Effect of deleting the C-box on CBX4 partners in human diffuse midline glioma cells

The C-box is a conserved C-terminal motif of Polycomb chromobox proteins that binds the RING1/RNF2 ubiquitin ligases and so links CBX proteins into canonical PRC1. A CBX4 variant lacking this motif was immunoprecipitated from nuclear extracts of diffuse midline glioma cells and compared with full-length CBX4.

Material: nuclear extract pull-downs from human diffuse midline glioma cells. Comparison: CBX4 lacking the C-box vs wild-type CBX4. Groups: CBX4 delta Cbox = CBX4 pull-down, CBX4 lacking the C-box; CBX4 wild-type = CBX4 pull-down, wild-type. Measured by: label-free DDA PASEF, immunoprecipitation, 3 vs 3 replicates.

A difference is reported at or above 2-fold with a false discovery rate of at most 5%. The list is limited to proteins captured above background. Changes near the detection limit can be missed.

Of 784 proteins compared, none was higher and 2 lower in “CBX4 delta Cbox” than in “CBX4 wild-type”.

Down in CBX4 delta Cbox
- RNF2 (E3 ubiquitin-protein ligase RING2) [9.2×]
- RING1 (E3 ubiquitin-protein ligase RING1) [8.5×]

RNF2 and RING1 fall when the C-box is removed, which fits the motif's known role in recruiting the RING ligases into canonical PRC1.